# Human Calu-3 lung adenocarcinoma cells seven days after ancestral SARS-CoV-2 infection versus UV-inactivated virus (rows 1–252 of 505)

Calu-3 lung adenocarcinoma cells were exposed for two hours to live ancestral SARS-CoV-2 or to the same virus inactivated by ultraviolet light, then cultured for a week. Inactivated virus can contact cells but cannot replicate. The comparison therefore reflects the later, sustained consequences of a productive infection.

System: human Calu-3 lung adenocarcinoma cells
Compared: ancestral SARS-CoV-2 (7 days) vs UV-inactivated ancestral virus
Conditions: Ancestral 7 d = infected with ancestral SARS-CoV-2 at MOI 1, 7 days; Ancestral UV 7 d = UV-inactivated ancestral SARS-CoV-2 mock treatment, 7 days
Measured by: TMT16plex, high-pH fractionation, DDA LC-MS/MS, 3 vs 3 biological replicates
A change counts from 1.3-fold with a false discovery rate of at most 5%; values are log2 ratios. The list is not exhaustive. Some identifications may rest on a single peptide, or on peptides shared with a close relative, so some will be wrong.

Of 9290 proteins compared, 281 were higher and 224 lower in “Ancestral 7 d” than in “Ancestral UV 7 d”.

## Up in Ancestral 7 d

| symbol | accession | protein | log2 fold change | same direction in | q |
| --- | --- | --- | --- | --- | --- |
| IFI44 | Q8TCB0 | Interferon-induced protein 44 | +2.4 | 3/3 | 2e-05 |
| OAS2 | P29728 | 2'-5'-oligoadenylate synthase 2 | +2.3 | 3/3 | 3e-06 |
| MX1 | P20591 | Interferon-induced GTP-binding protein Mx1 | +2.2 | 3/3 | 3e-06 |
| IFI44L | Q53G44 | Interferon-induced protein 44-like | +2.0 | 3/3 | 3e-06 |
| ISG15 | P05161 | Ubiquitin-like protein ISG15 | +2.0 | 3/3 | 2e-05 |
| USP18 | Q9UMW8 | Ubl carboxyl-terminal hydrolase 18 | +2.0 | 3/3 | 0.0001 |
| IFIT3 | O14879 | Interferon-induced protein with tetratricopeptide repeats 3 | +1.9 | 3/3 | 3e-05 |
| BST2 | Q10589 | Bone marrow stromal antigen 2 | +1.8 | 3/3 | 2e-05 |
| IFI16 | Q16666 | Gamma-interferon-inducible protein 16 | +1.8 | 3/3 | 1e-05 |
| SP110 | Q9HB58 | Sp110 nuclear body protein | +1.8 | 3/3 | 5e-06 |
| IFIT1 | P09914 | Antiviral innate immune response effector IFIT1 | +1.8 | 3/3 | 6e-06 |
| GBP7 | Q8N8V2 | Guanylate-binding protein 7 | +1.7 | 3/3 | 2e-05 |
| IFIT2 | P09913 | Interferon-induced protein with tetratricopeptide repeats 2 | +1.7 | 3/3 | 2e-05 |
| DDX60 | Q8IY21 | Probable ATP-dependent RNA helicase DDX60 | +1.7 | 3/3 | 1e-05 |
| OAS3 | Q9Y6K5 | 2'-5'-oligoadenylate synthase 3 | +1.7 | 3/3 | 5e-06 |
| XAF1 | Q6GPH4 | XIAP-associated factor 1 | +1.6 | 3/3 | 3e-06 |
| HLA-B | P01889 | HLA class I histocompatibility antigen, B alpha chain | +1.6 | 3/3 | 3e-05 |
| CMPK2 | Q5EBM0 | UMP-CMP kinase 2, mitochondrial | +1.6 | 3/3 | 2e-05 |
| GBP4 | Q96PP9 | Guanylate-binding protein 4 | +1.5 | 3/3 | 2e-05 |
| TYMP | P19971 | Thymidine phosphorylase | +1.5 | 3/3 | 3e-06 |
| GSDMB | Q8TAX9 | Gasdermin-B | +1.5 | 3/3 | 2e-05 |
| B2M | P61769 | Beta-2-microglobulin | +1.5 | 3/3 | 2e-05 |
| MX2 | P20592 | Interferon-induced GTP-binding protein Mx2 | +1.5 | 3/3 | 2e-05 |
| H1-0 | P07305 | Histone H1.0 | +1.5 | 3/3 | 1e-05 |
| TAP2 | Q03519 | Antigen peptide transporter 2 | +1.4 | 3/3 | 2e-05 |
| TRIM22 | Q8IYM9 | E3 ubiquitin-protein ligase TRIM22 | +1.4 | 3/3 | 1e-05 |
| HERC6 | Q8IVU3 | Probable E3 ubiquitin-protein ligase HERC6 | +1.4 | 3/3 | 2e-05 |
| STAT1 | P42224 | Signal transducer and activator of transcription 1-alpha/beta | +1.4 | 3/3 | 5e-06 |
| SAMHD1 | Q9Y3Z3 | Deoxynucleoside triphosphate triphosphohydrolase SAMHD1 | +1.4 | 3/3 | 7e-06 |
| HLA-A | P04439 | HLA class I histocompatibility antigen, A alpha chain | +1.3 | 3/3 | 2e-05 |
| RIGI | O95786 | Antiviral innate immune response receptor RIG-I | +1.3 | 3/3 | 5e-06 |
| TREX1 | Q9NSU2 | Three-prime repair exonuclease 1 | +1.3 | 3/3 | 4e-06 |
| HLA-DPA1 | P20036 | HLA class II histocompatibility antigen, DP alpha 1 chain | +1.3 | 3/3 | 7e-05 |
| LGALS9 | O00182 | Galectin-9 | +1.3 | 3/3 | 2e-05 |
| DTX3L | Q8TDB6 | E3 ubiquitin-protein ligase DTX3L | +1.3 | 3/3 | 6e-06 |
| SKOR1 | P84550 | SKI family transcriptional corepressor 1 | +1.3 | 3/3 | 0.0001 |
| PARP9 | Q8IXQ6 | Protein mono-ADP-ribosyltransferase PARP9 | +1.3 | 3/3 | 5e-06 |
| OASL | Q15646 | 2'-5'-oligoadenylate synthase-like protein | +1.3 | 3/3 | 7e-05 |
| HLA-F | P30511 | HLA class I histocompatibility antigen, alpha chain F | +1.2 | 3/3 | 2e-05 |
| SP100 | P23497 | Nuclear autoantigen Sp-100 | +1.2 | 3/3 | 5e-06 |
| BTN3A2 | P78410 | Butyrophilin subfamily 3 member A2 | +1.2 | 3/3 | 3e-05 |
| GBX2 | P52951 | Homeobox protein GBX-2 | +1.2 | 3/3 | 2e-05 |
| TAP1 | Q03518 | Antigen peptide transporter 1 | +1.2 | 3/3 | 6e-05 |
| IFIT5 | Q13325 | Interferon-induced protein with tetratricopeptide repeats 5 | +1.2 | 3/3 | 2e-05 |
| HLA-DRA | P01903 | HLA class II histocompatibility antigen, DR alpha chain | +1.2 | 3/3 | 9e-06 |
| IRF9 | Q00978 | Interferon regulatory factor 9 | +1.2 | 3/3 | 5e-06 |
| DDX60L | Q5H9U9 | Probable ATP-dependent RNA helicase DDX60-like | +1.1 | 3/3 | 2e-05 |
| OAS1 | P00973 | 2'-5'-oligoadenylate synthase 1 | +1.1 | 3/3 | 0.0002 |
| TXNIP | Q9H3M7 | Thioredoxin-interacting protein | +1.1 | 3/3 | 1e-05 |
| PARP10 | Q53GL7 | Protein mono-ADP-ribosyltransferase PARP10 | +1.1 | 3/3 | 3e-05 |
| MUC13 | Q9H3R2 | Mucin-13 | +1.1 | 3/3 | 4e-05 |
| LAP3 | P28838 | Cytosol aminopeptidase | +1.1 | 3/3 | 2e-05 |
| HERC5 | Q9UII4 | E3 ISG15--protein ligase HERC5 | +1.1 | 3/3 | 4e-05 |
| GBP1 | P32455 | Guanylate-binding protein 1 | +1.1 | 3/3 | 2e-05 |
| APOL3 | O95236 | Apolipoprotein L3 | +1.1 | 3/3 | 2e-05 |
| TNC | P24821 | Tenascin | +1.0 | 3/3 | 2e-05 |
| CASP1 | P29466 | Caspase-1 | +1.0 | 3/3 | 9e-06 |
| IGFBP5 | P24593 | Insulin-like growth factor-binding protein 5 | +1.0 | 3/3 | 0.0002 |
| SAMD9L | Q8IVG5 | Sterile alpha motif domain-containing protein 9-like | +1.0 | 3/3 | 4e-05 |
| HLA-C | P10321 | HLA class I histocompatibility antigen, C alpha chain | +1.0 | 3/3 | 0.0001 |
| HELZ2 | Q9BYK8 | 3'-5' exoribonuclease HELZ2 | +1.0 | 3/3 | 3e-05 |
| CARD9 | Q9H257 | Caspase recruitment domain-containing protein 9 | +1.0 | 3/3 | 0.006 |
| F3 | P13726 | Tissue factor | +1.0 | 3/3 | 0.0001 |
| STC2 | O76061 | Stanniocalcin-2 | +1.0 | 3/3 | 0.0003 |
| MCAM | P43121 | Cell surface glycoprotein MUC18 | +1.0 | 3/3 | 3e-05 |
| CCR1 | P32246 | C-C chemokine receptor type 1 | +0.9 | 3/3 | 0.0009 |
| STING1 | Q86WV6 | Stimulator of interferon genes protein | +0.9 | 3/3 | 2e-05 |
| DHX58 | Q96C10 | ATP-dependent RNA helicase DHX58 | +0.9 | 3/3 | 4e-05 |
| UBA7 | P41226 | Ubiquitin-like modifier-activating enzyme 7 | +0.9 | 3/3 | 9e-05 |
| LAMP3 | Q9UQV4 | Lysosome-associated membrane glycoprotein 3 | +0.9 | 3/3 | 2e-05 |
| BTN3A3 | O00478 | Butyrophilin subfamily 3 member A3 | +0.9 | 3/3 | 0.0004 |
| NT5C3A | Q9H0P0 | Cytosolic 5'-nucleotidase 3A | +0.9 | 3/3 | 1e-05 |
| EIF2AK2 | P19525 | Interferon-induced, double-stranded RNA-activated protein kinase | +0.9 | 3/3 | 1e-05 |
| IDO1 | P14902 | Indoleamine 2,3-dioxygenase 1 | +0.9 | 3/3 | 0.0002 |
| HLA-DRB1 | P01911 | HLA class II histocompatibility antigen, DRB1 beta chain | +0.9 | 3/3 | 1e-05 |
| IFIH1 | Q9BYX4 | Interferon-induced helicase C domain-containing protein 1 | +0.9 | 3/3 | 2e-05 |
| HLA-DPB1 | P04440 | HLA class II histocompatibility antigen, DP beta 1 chain | +0.9 | 3/3 | 0.002 |
| ISG20 | Q96AZ6 | Interferon-stimulated gene 20 kDa protein | +0.9 | 3/3 | 3e-05 |
| ULBP1 | Q9BZM6 | UL16-binding protein 1 | +0.9 | 3/3 | 2e-05 |
| PPM1K | Q8N3J5 | Protein phosphatase Mn(2+)-dependent 1K | +0.9 | 3/3 | 0.0001 |
| GMPR | P36959 | GMP reductase 1 | +0.9 | 3/3 | 0.0002 |
| PLSCR1 | O15162 | Phospholipid scramblase 1 | +0.9 | 3/3 | 9e-05 |
| EPSTI1 | Q96J88 | Epithelial-stromal interaction protein 1 | +0.9 | 3/3 | 2e-05 |
| CD55 | P08174 | Complement decay-accelerating factor | +0.9 | 3/3 | 2e-05 |
| CD74 | P04233 | HLA class II histocompatibility antigen gamma chain | +0.9 | 3/3 | 2e-05 |
| IFRD1 | O00458 | Interferon-related developmental regulator 1 | +0.8 | 3/3 | 2e-05 |
| PARP14 | Q460N5 | Protein mono-ADP-ribosyltransferase PARP14 | +0.8 | 3/3 | 2e-05 |
| SAMD9 | Q5K651 | Sterile alpha motif domain-containing protein 9 | +0.8 | 3/3 | 2e-05 |
| DHRS9 | Q9BPW9 | Dehydrogenase/reductase SDR family member 9 | +0.8 | 3/3 | 0.0001 |
| PLEK | P08567 | Pleckstrin | +0.8 | 3/3 | 0.002 |
| SDC1 | P18827 | Syndecan-1 | +0.8 | 3/3 | 0.0002 |
| UBE2L6 | O14933 | Ubiquitin/ISG15-conjugating enzyme E2 L6 | +0.8 | 3/3 | 0.0003 |
| IGFBP3 | P17936 | Insulin-like growth factor-binding protein 3 | +0.8 | 3/3 | 2e-05 |
| TFPI2 | P48307 | Tissue factor pathway inhibitor 2 | +0.8 | 3/3 | 4e-05 |
| SHFL | Q9NUL5 | Shiftless antiviral inhibitor of ribosomal frameshifting protein | +0.8 | 3/3 | 6e-05 |
| CLEC3B | P05452 | Tetranectin | +0.8 | 3/3 | 0.0005 |
| CEACAM1 | P13688 | Cell adhesion molecule CEACAM1 | +0.8 | 3/3 | 0.0001 |
| PML | P29590 | Protein PML | +0.8 | 3/3 | 4e-05 |
| TRIM21 | P19474 | E3 ubiquitin-protein ligase TRIM21 | +0.8 | 3/3 | 2e-05 |
| TAPBP | O15533 | Tapasin | +0.8 | 3/3 | 9e-05 |
| CD38 | P28907 | ADP-ribosyl cyclase/cyclic ADP-ribose hydrolase 1 | +0.8 | 3/3 | 0.0002 |
| ABHD2 | P08910 | Monoacylglycerol lipase ABHD2 | +0.8 | 3/3 | 2e-05 |
| MUC1 | P15941 | Mucin-1 | +0.8 | 3/3 | 2e-05 |
| EFEMP1 | Q12805 | EGF-containing fibulin-like extracellular matrix protein 1 | +0.8 | 3/3 | 0.0002 |
| NMI | Q13287 | N-myc-interactor | +0.8 | 3/3 | 2e-05 |
| WARS1 | P23381 | Tryptophan--tRNA ligase, cytoplasmic | +0.8 | 3/3 | 4e-05 |
| AKAP12 | Q02952 | A-kinase anchor protein 12 | +0.8 | 3/3 | 2e-05 |
| ZBP1 | Q9H171 | Z-DNA-binding protein 1 | +0.7 | 3/3 | 0.0004 |
| FBXO6 | Q9NRD1 | F-box only protein 6 | +0.7 | 3/3 | 0.0001 |
| C3 | P01024 | Complement C3 | +0.7 | 3/3 | 6e-05 |
| HMCN1 | Q96RW7 | Hemicentin-1 | +0.7 | 3/3 | 0.0002 |
| CCN1 | O00622 | CCN family member 1 | +0.7 | 3/3 | 4e-05 |
| CCN3 | P48745 | CCN family member 3 | +0.7 | 3/3 | 0.0003 |
| MASP2 | O00187 | Mannan-binding lectin serine protease 2 | +0.7 | 3/3 | 0.0005 |
| AREG | P15514 | Amphiregulin | +0.7 | 3/3 | 2e-05 |
| CSF1 | P09603 | Macrophage colony-stimulating factor 1 | +0.7 | 3/3 | 2e-05 |
| RNF213 | Q63HN8 | E3 ubiquitin-protein ligase RNF213 | +0.7 | 3/3 | 6e-05 |
| ACY3 | Q96HD9 | N-acyl-aromatic-L-amino acid amidohydrolase (carboxylate-forming) | +0.7 | 3/3 | 0.01 |
| SIL1 | Q9H173 | Nucleotide exchange factor SIL1 | +0.7 | 3/3 | 3e-05 |
| SP140L | Q9H930 | Nuclear body protein SP140-like protein | +0.7 | 3/3 | 6e-05 |
| TDRD1 | Q9BXT4 | Tudor domain-containing protein 1 | +0.7 | 3/3 | 0.003 |
| TNFRSF11B | O00300 | Tumor necrosis factor receptor superfamily member 11B | +0.7 | 3/3 | 2e-05 |
| SREK1IP1 | Q8N9Q2 | Protein SREK1IP1 | +0.7 | 3/3 | 0.0001 |
| BTN3A1 | O00481 | Butyrophilin subfamily 3 member A1 | +0.7 | 3/3 | 8e-05 |
| PNPT1 | Q8TCS8 | Polyribonucleotide nucleotidyltransferase 1, mitochondrial | +0.7 | 3/3 | 3e-05 |
| AHR | P35869 | Aryl hydrocarbon receptor | +0.7 | 3/3 | 0.003 |

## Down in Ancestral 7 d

| symbol | accession | description | log2 fold change | same direction in | q |
| --- | --- | --- | --- | --- | --- |
| FXYD2 | P54710 | Sodium/potassium-transporting ATPase subunit gamma | -1.4 | 3/3 | 0.0001 |
| NPC2 | P61916 | NPC intracellular cholesterol transporter 2 | -1.2 | 3/3 | 0.0002 |
| RNF139 | Q8WU17 | E3 ubiquitin-protein ligase RNF139 | -1.2 | 3/3 | 0.0002 |
| TMT1A | Q9H8H3 | Thiol S-methyltransferase TMT1A | -1.1 | 3/3 | 2e-05 |
| GPNMB | Q14956 | Transmembrane glycoprotein NMB | -1.1 | 3/3 | 9e-06 |
| PAH | P00439 | Phenylalanine-4-hydroxylase | -1.0 | 3/3 | 2e-05 |
| ANXA13 | P27216 | Annexin A13 | -1.0 | 3/3 | 3e-05 |
| TMBIM6 | P55061 | Bax inhibitor 1 | -0.9 | 3/3 | 2e-05 |
| GM2A | P17900 | Ganglioside GM2 activator | -0.9 | 3/3 | 0.0002 |
| DTWD2 | Q8NBA8 | tRNA-uridine aminocarboxypropyltransferase 2 | -0.9 | 3/3 | 0.001 |
| VCAN | P13611 | Versican core protein | -0.9 | 3/3 | 6e-05 |
| PLCB1 | Q9NQ66 | 1-phosphatidylinositol 4,5-bisphosphate phosphodiesterase beta-1 | -0.9 | 3/3 | 0.03 |
| ADRA2A | P08913 | Alpha-2A adrenergic receptor | -0.9 | 3/3 | 0.0006 |
| PGAP1 | Q75T13 | GPI inositol-deacylase | -0.8 | 3/3 | 2e-05 |
| CRYM | Q14894 | Ketimine reductase mu-crystallin | -0.8 | 3/3 | 5e-05 |
| CHD9NB | A0A1B0GV96 | CHD9 neighbor protein | -0.8 | 3/3 | 0.0009 |
| MME | P08473 | Neprilysin | -0.8 | 3/3 | 4e-05 |
| ABI3BP | Q7Z7G0 | Target of Nesh-SH3 | -0.8 | 3/3 | 0.0001 |
| SNCA | P37840 | Alpha-synuclein | -0.7 | 3/3 | 6e-05 |
| MPPE1 | Q53F39 | Metallophosphoesterase 1 | -0.7 | 3/3 | 0.0004 |
| CSNK1G3 | Q9Y6M4 | Casein kinase I isoform gamma-3 | -0.7 | 3/3 | 9e-05 |
| VPS37C | A5D8V6 | Vacuolar protein sorting-associated protein 37C | -0.7 | 3/3 | 2e-05 |
| ANPEP | P15144 | Aminopeptidase N | -0.7 | 3/3 | 5e-05 |
| ARL14 | Q8N4G2 | ADP-ribosylation factor-like protein 14 | -0.7 | 3/3 | 0.0002 |
| ATP9A | O75110 | Probable phospholipid-transporting ATPase IIA | -0.7 | 3/3 | 3e-05 |
| VAV3 | Q9UKW4 | Guanine nucleotide exchange factor VAV3 | -0.7 | 3/3 | 7e-05 |
| LAPTM4A | Q15012 | Lysosomal-associated transmembrane protein 4A | -0.7 | 3/3 | 0.002 |
| CDKL3 | Q8IVW4 | Cyclin-dependent kinase-like 3 | -0.7 | 3/3 | 0.003 |
| ACE2 | Q9BYF1 | Angiotensin-converting enzyme 2 | -0.7 | 3/3 | 4e-05 |
| RRM1 | P23921 | Ribonucleoside-diphosphate reductase large subunit | -0.7 | 3/3 | 0.0001 |
| KMT2E | Q8IZD2 | Inactive histone-lysine N-methyltransferase 2E | -0.7 | 3/3 | 0.009 |
| SELENOF | O60613 | Selenoprotein F | -0.7 | 3/3 | 0.003 |
| CMTM4 | Q8IZR5 | CKLF-like MARVEL transmembrane domain-containing protein 4 | -0.7 | 3/3 | 0.0009 |
| CALML4 | Q96GE6 | Calmodulin-like protein 4 | -0.7 | 3/3 | 5e-05 |
| BCL7C | Q8WUZ0 | B-cell CLL/lymphoma 7 protein family member C | -0.6 | 3/3 | 0.0005 |
| C11orf54 | Q9H0W9 | Ester hydrolase C11orf54 | -0.6 | 3/3 | 0.0001 |
| RNF128 | Q8TEB7 | E3 ubiquitin-protein ligase RNF128 | -0.6 | 3/3 | 0.0003 |
| TMA7 | Q9Y2S6 | Translation machinery-associated protein 7 | -0.6 | 3/3 | 0.0008 |
| AKR1B10 | O60218 | Aldo-keto reductase family 1 member B10 | -0.6 | 3/3 | 9e-05 |
| ASF1B | Q9NVP2 | Histone chaperone ASF1B | -0.6 | 3/3 | 0.0005 |
| OR52N1 | Q8NH53 | Olfactory receptor 52N1 | -0.6 | 3/3 | 0.001 |
| ZDHHC7 | Q9NXF8 | Palmitoyltransferase ZDHHC7 | -0.6 | 3/3 | 0.002 |
| SLC12A2 | P55011 | Solute carrier family 12 member 2 | -0.6 | 3/3 | 5e-05 |
| SEC14L1 | Q92503 | SEC14-like protein 1 | -0.6 | 3/3 | 0.0002 |
| PDK1 | Q15118 | [Pyruvate dehydrogenase (acetyl-transferring)] kinase isozyme 1, mitochondrial | -0.6 | 3/3 | 9e-05 |
| LGALS2 | P05162 | Galectin-2 | -0.6 | 3/3 | 9e-05 |
| NOSTRIN | Q8IVI9 | Nostrin | -0.6 | 3/3 | 0.0002 |
| SH3YL1 | Q96HL8 | SH3 domain-containing YSC84-like protein 1 | -0.6 | 3/3 | 6e-05 |
| CYP27A1 | Q02318 | Sterol 26-hydroxylase, mitochondrial | -0.6 | 3/3 | 0.0003 |
| PRKACB | P22694 | cAMP-dependent protein kinase catalytic subunit beta | -0.6 | 3/3 | 0.0003 |
| CTSH | P09668 | Pro-cathepsin H | -0.6 | 3/3 | 6e-05 |
| PCSK1N | Q9UHG2 | ProSAAS | -0.6 | 3/3 | 0.001 |
| ALDOB | P05062 | Fructose-bisphosphate aldolase B | -0.6 | 3/3 | 0.0006 |
| NT5DC2 | Q9H857 | 5'-nucleotidase domain-containing protein 2 | -0.6 | 3/3 | 0.0002 |
| ANKS4B | Q8N8V4 | Ankyrin repeat and SAM domain-containing protein 4B | -0.6 | 3/3 | 0.0004 |
| ALDH1L1 | O75891 | Cytosolic 10-formyltetrahydrofolate dehydrogenase | -0.6 | 3/3 | 0.0001 |
| ANXA10 | Q9UJ72 | Annexin A10 | -0.6 | 3/3 | 0.0001 |
| ACO1 | P21399 | Cytoplasmic aconitate hydratase | -0.6 | 3/3 | 7e-05 |
| PHPT1 | Q9NRX4 | 14 kDa phosphohistidine phosphatase | -0.6 | 3/3 | 0.0003 |
| PDCD4 | Q53EL6 | Programmed cell death protein 4 | -0.6 | 3/3 | 0.0003 |
| CFAP298 | P57076 | Cilia- and flagella-associated protein 298 | -0.6 | 3/3 | 0.002 |
| AMACR | Q9UHK6 | Alpha-methylacyl-CoA racemase | -0.6 | 3/3 | 0.0002 |
| PSMB5 | P28074 | Proteasome subunit beta type-5 | -0.6 | 3/3 | 8e-05 |
| MGAM2 | Q2M2H8 | Probable maltase-glucoamylase 2 | -0.6 | 3/3 | 7e-05 |
| SLC3A1 | Q07837 | Amino acid transporter heavy chain SLC3A1 | -0.6 | 3/3 | 0.0009 |
| KRT20 | P35900 | Keratin, type I cytoskeletal 20 | -0.6 | 3/3 | 9e-05 |
| IQGAP2 | Q13576 | Ras GTPase-activating-like protein IQGAP2 | -0.6 | 3/3 | 0.0001 |
| RBM3 | P98179 | RNA-binding protein 3 | -0.6 | 3/3 | 0.0007 |
| TPPP3 | Q9BW30 | Tubulin polymerization-promoting protein family member 3 | -0.5 | 3/3 | 0.0001 |
| ARSK | Q6UWY0 | Arylsulfatase K | -0.5 | 3/3 | 0.0001 |
| AKR1D1 | P51857 | Aldo-keto reductase family 1 member D1 | -0.5 | 3/3 | 0.003 |
| GAS2 | O43903 | Growth arrest-specific protein 2 | -0.5 | 3/3 | 9e-05 |
| SGK2 | Q9HBY8 | Serine/threonine-protein kinase Sgk2 | -0.5 | 3/3 | 0.0002 |
| HNMT | P50135 | Histamine N-methyltransferase | -0.5 | 3/3 | 0.0002 |
| CRYL1 | Q9Y2S2 | Lambda-crystallin homolog | -0.5 | 3/3 | 0.0002 |
| PRR15L | Q9BU68 | Proline-rich protein 15-like protein | -0.5 | 3/3 | 0.02 |
| BDH2 | Q9BUT1 | Dehydrogenase/reductase SDR family member 6 | -0.5 | 3/3 | 0.0003 |
| PDZK1 | Q5T2W1 | Na(+)/H(+) exchange regulatory cofactor NHE-RF3 | -0.5 | 3/3 | 0.001 |
| RCAN3 | Q9UKA8 | Calcipressin-3 | -0.5 | 3/3 | 0.0001 |
| HGD | Q93099 | Homogentisate 1,2-dioxygenase | -0.5 | 3/3 | 0.0001 |
| VPS13C | Q709C8 | Intermembrane lipid transfer protein VPS13C | -0.5 | 3/3 | 0.0001 |
| MLPH | Q9BV36 | Melanophilin | -0.5 | 3/3 | 0.0005 |
| CTSD | P07339 | Cathepsin D | -0.5 | 3/3 | 0.002 |
| PDK3 | Q15120 | [Pyruvate dehydrogenase (acetyl-transferring)] kinase isozyme 3, mitochondrial | -0.5 | 3/3 | 0.0009 |
| NUDT4 | Q9NZJ9 | Diphosphoinositol polyphosphate phosphohydrolase 2 | -0.5 | 3/3 | 0.008 |
| GNS | P15586 | N-acetylglucosamine-6-sulfatase | -0.5 | 3/3 | 9e-05 |
| PLCB4 | Q15147 | 1-phosphatidylinositol 4,5-bisphosphate phosphodiesterase beta-4 | -0.5 | 3/3 | 0.0001 |
| HOGA1 | Q86XE5 | 4-hydroxy-2-oxoglutarate aldolase, mitochondrial | -0.5 | 3/3 | 0.004 |
| DPYSL2 | Q16555 | Dihydropyrimidinase-related protein 2 | -0.5 | 3/3 | 0.0001 |
| DYNC2LI1 | Q8TCX1 | Cytoplasmic dynein 2 light intermediate chain 1 | -0.5 | 3/3 | 0.0001 |
| CAPS | Q13938 | Calcyphosin | -0.5 | 3/3 | 0.0004 |
| APPL2 | Q8NEU8 | DCC-interacting protein 13-beta | -0.5 | 3/3 | 0.0001 |
| ALG3 | Q92685 | Dol-P-Man:Man(5)GlcNAc(2)-PP-Dol alpha-1,3-mannosyltransferase | -0.5 | 3/3 | 0.03 |
| SH3GL2 | Q99962 | Endophilin-A1 | -0.5 | 3/3 | 0.01 |
| CLN8 | Q9UBY8 | Protein CLN8 | -0.5 | 3/3 | 0.0001 |
| CDC25C | P30307 | M-phase inducer phosphatase 3 | -0.5 | 3/3 | 0.0003 |
| FRRS1 | Q6ZNA5 | Ferric-chelate reductase 1 | -0.5 | 3/3 | 0.0002 |
| YBEY | P58557 | Endoribonuclease YbeY | -0.5 | 3/3 | 0.02 |
| MYO1D | O94832 | Unconventional myosin-Id | -0.5 | 3/3 | 0.0001 |
| ACAD10 | Q6JQN1 | Acyl-CoA dehydrogenase family member 10 | -0.5 | 3/3 | 0.0001 |
| PITPNC1 | Q9UKF7 | Cytoplasmic phosphatidylinositol transfer protein 1 | -0.5 | 3/3 | 0.001 |
| ITM2A | O43736 | Integral membrane protein 2A | -0.5 | 3/3 | 0.0001 |
| PSMB6 | P28072 | Proteasome subunit beta type-6 | -0.5 | 3/3 | 0.0001 |
| OAZ2 | O95190 | Ornithine decarboxylase antizyme 2 | -0.5 | 3/3 | 0.001 |
| B4GALT5 | O43286 | Beta-1,4-galactosyltransferase 5 | -0.5 | 3/3 | 0.02 |
| SMYD3 | Q9H7B4 | Histone-lysine N-methyltransferase SMYD3 | -0.5 | 3/3 | 0.0001 |
| PMFBP1 | Q8TBY8 | Polyamine-modulated factor 1-binding protein 1 | -0.5 | 3/3 | 0.005 |
| GFAP | P14136 | Glial fibrillary acidic protein | -0.5 | 3/3 | 0.02 |
| SMAD5 | Q99717 | Mothers against decapentaplegic homolog 5 | -0.5 | 3/3 | 0.0003 |
| DEPDC1B | Q8WUY9 | DEP domain-containing protein 1B | -0.5 | 3/3 | 0.0001 |
| KEL | P23276 | Kell blood group glycoprotein | -0.5 | 3/3 | 0.002 |
| C2orf76 | Q3KRA6 | UPF0538 protein C2orf76 | -0.5 | 3/3 | 0.0005 |
| AHNAK | Q09666 | Neuroblast differentiation-associated protein AHNAK | -0.5 | 3/3 | 0.0002 |
| ANKRD62 | A6NC57 | Ankyrin repeat domain-containing protein 62 | -0.5 | 3/3 | 0.03 |
| H2AC21 | Q8IUE6 | Histone H2A type 2-B | -0.5 | 3/3 | 0.02 |
| TMT1B | Q6UX53 | Thiol S-methyltransferase TMT1B | -0.5 | 3/3 | 0.0003 |
| VGLL4 | Q14135 | Transcription cofactor vestigial-like protein 4 | -0.5 | 3/3 | 0.0001 |
| EPDR1 | Q9UM22 | Mammalian ependymin-related protein 1 | -0.5 | 3/3 | 0.0003 |
| CASTOR2 | A6NHX0 | Cytosolic arginine sensor for mTORC1 subunit 2 | -0.5 | 3/3 | 0.001 |
| CLDN10 | P78369 | Claudin-10 | -0.5 | 3/3 | 0.0009 |
| PNMA2 | Q9UL42 | Paraneoplastic antigen Ma2 | -0.5 | 3/3 | 0.0002 |
| UMAD1 | C9J7I0 | UBAP1-MVB12-associated (UMA)-domain containing protein 1 | -0.5 | 3/3 | 0.001 |
| SLC39A10 | Q9ULF5 | Zinc transporter ZIP10 | -0.5 | 3/3 | 0.0002 |
| IDS | P22304 | Iduronate 2-sulfatase | -0.5 | 3/3 | 0.001 |
| DHFR | P00374 | Dihydrofolate reductase | -0.5 | 3/3 | 0.0002 |
| PRKACG | P22612 | cAMP-dependent protein kinase catalytic subunit gamma | -0.5 | 3/3 | 0.005 |

Besides the interferon-stimulated antiviral proteins, the antigen-presentation machinery is raised, with HLA-B, beta-2-microglobulin and the peptide transporter TAP2 all higher, together with the transcription factor STAT1. This is consistent with a prolonged interferon response a week after infection.